# BCAS1, Breast carcinoma amplified sequence 1 in Sus scrofa

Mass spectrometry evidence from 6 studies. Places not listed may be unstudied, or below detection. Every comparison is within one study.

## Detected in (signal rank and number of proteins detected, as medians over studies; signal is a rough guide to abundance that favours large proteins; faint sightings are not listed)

stomach pylorus [#770 of 3000 (1 study)]
cerebral cortex [#1200 of 4600 (1 study)]
caudate nucleus [#1300 of 5100 (1 study)]
pancreas [#1800 of 6500 (2 studies, 550 to 3000)]
stomach fundus [#1200 of 2400 (1 study)]
proximal colon [#1500 of 3500 (1 study)]
distal colon [#1500 of 3200 (1 study)]
pancreatic ductal organoids [#2600 of 8300 (1 study)]
cecum [#2400 of 3500 (1 study)]
endometrium [#3500 of 5100 (1 study)]